## LOC100813906 (Malate synthase) in Glycine max

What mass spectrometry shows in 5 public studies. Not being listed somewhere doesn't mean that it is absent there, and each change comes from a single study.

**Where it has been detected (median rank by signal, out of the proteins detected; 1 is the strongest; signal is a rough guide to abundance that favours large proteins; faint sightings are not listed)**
  radicle [rank 500 of 3100 (1 study)]
  seed [rank 580 of 3500 (1 study)]
  root [rank 1400 of 5500 (1 study)]
  alternative protein food [rank 1700 of 4300 (1 study)]
  leaf [rank 2500 of 7200 (1 study)]